**Chlorocebus sabaeus Acyl-CoA thioesterase 7 (ACOT7)**

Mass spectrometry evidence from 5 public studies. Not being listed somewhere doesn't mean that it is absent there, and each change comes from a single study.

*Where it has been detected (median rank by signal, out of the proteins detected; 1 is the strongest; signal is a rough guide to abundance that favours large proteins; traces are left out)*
COS-7 cells	no. 320 of 7900 (1 study)
Vero E6 cells (Chlorocebus sabaeus with Severe acute respiratory syndrome coronavirus 2)	no. 1300 of 4300 (4 studies, 510 to 3200)
Vero E6 cells	no. 1900 of 5100 (2 studies, 320 to 3500)